# Arabidopsis thaliana Pyruvate dehydrogenase E1 component subunit beta-3, chloroplastic (E1-BETA-2)

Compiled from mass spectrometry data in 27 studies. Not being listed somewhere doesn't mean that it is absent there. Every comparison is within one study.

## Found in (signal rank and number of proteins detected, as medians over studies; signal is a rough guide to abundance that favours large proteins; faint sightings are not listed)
  seedling (Arabidopsis thaliana with Actinacidiphila cocklensis); no. 790 of 2400 (1 study)
  shoot; no. 1100 of 4100 (6 studies, 350 to 3600)
  rosette; no. 1200 of 4000 (2 studies, 510 to 2000)
  cell suspension culture; no. 1400 of 4800 (1 study)
  whole plant; no. 1400 of 4800 (4 studies, 780 to 3200)
  seedling (Arabidopsis thaliana with Actinacidiphila bryophytorum); no. 990 of 2400 (1 study)
  leaf; no. 1200 of 3100 (4 studies, 800 to 2000)
  seedling; no. 1600 of 4800 (8 studies, middle half 660 to 2300)
  root; no. 1800 of 5700 (4 studies, 750 to 2700)

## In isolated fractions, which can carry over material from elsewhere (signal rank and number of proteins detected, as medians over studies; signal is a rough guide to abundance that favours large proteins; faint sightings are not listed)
  cell suspension culture, soluble fraction; no. 1200 of 6000 (1 study)

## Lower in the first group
  pNHP1 line vs wild type, in leaves of 28-day-old Arabidopsis thaliana plants: 1.6-fold (n=3)
  pNHP2 line vs wild type, in leaves of 28-day-old Arabidopsis thaliana plants: 1.6-fold (n=3)
  snap33-1 mutant vs wild type, in 12-day-old Arabidopsis thaliana seedlings: 1.6-fold (n=3)
  carbon starvation vs control with carbon, in Arabidopsis thaliana Col-0 plants: 1.5-fold (n=4)
  carbon starvation vs control with carbon, in atg5 knockout, in Arabidopsis thaliana plants: 2.3-fold (n=4)
  nitrogen starvation vs control with nitrogen, in atg5 knockout, in Arabidopsis thaliana plants: 3.5-fold (n=4)
  carbon starvation vs control with carbon, in atg7 knockout, in Arabidopsis thaliana plants: 2.9-fold (n=4); this study has 3 more such comparisons